Title: LOC100282507 – Lactoylglutathione lyase / glyoxalase I family protein, Zea mays

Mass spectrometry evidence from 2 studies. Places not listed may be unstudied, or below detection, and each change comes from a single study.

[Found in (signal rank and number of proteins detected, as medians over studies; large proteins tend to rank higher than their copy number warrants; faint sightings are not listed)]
leaf; #430 of 1700 (1 study)
root; #1500 of 5200 (1 study)

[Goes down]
leaves of drought-sensitive popcorn inbred line L61 (Zea mays var. everta) | water stress vs well-watered | 1.7x (n=3)